# eno – enolase in Haloferax volcanii [HVO_2774]

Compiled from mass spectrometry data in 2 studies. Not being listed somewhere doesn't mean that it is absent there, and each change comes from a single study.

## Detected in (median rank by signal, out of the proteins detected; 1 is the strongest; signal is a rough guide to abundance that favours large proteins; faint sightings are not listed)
- cultured cells — no. 22 of 2200 (1 study)

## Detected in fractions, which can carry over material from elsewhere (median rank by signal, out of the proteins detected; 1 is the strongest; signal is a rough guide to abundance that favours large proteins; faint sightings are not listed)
- cultured cells, soluble fraction — no. 65 of 2200 (1 study)
- cultured cells, membranes — no. 180 of 2200 (1 study)